== sugt1 (Protein SGT1 homolog) in Danio rerio ==

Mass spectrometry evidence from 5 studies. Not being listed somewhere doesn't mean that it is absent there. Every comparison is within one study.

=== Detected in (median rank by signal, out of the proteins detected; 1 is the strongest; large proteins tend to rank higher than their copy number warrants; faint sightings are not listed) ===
embryo  rank 630 of 3800 (1 study)
sperm  rank 900 of 4700 (1 study)
PAC2 cells  rank 2900 of 6400 (1 study)
larva  rank 2900 of 6000 (1 study)
liver  rank 3000 of 5200 (1 study)

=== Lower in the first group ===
day 28 (late stationary phase) vs day 4 (early exponential phase), in zebrafish PAC2 embryonic cell line cultured cells: 1.7× (n=3)
day 18 (early stationary phase) vs day 7 (mid-exponential phase), in zebrafish PAC2 embryonic cell line cultured cells: 1.7× (n=3)